## Succinyl-CoA:3-ketoacid coenzyme A transferase 2A, mitochondrial (Oxct2a) in Mus musculus

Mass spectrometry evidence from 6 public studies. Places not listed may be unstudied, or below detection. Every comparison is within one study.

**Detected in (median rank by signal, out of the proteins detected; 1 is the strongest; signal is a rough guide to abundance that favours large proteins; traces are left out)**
- testis | rank 100 of 5200 (3 studies, 96 to 220)
- sperm | rank 370 of 4600 (2 studies, 15 to 730)

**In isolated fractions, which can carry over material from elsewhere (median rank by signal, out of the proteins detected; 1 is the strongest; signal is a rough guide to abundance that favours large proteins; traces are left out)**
- testis, 80S ribosomes | rank 280 of 1400 (1 study)

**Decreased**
- human aromatase overexpression (AROM+) vs wild type [testis of 11-month-old male mice]: 3.2× (n=3)
- Mov10l1 conditional knockout vs littermate control [testes of adult mice]: 78× (n=5)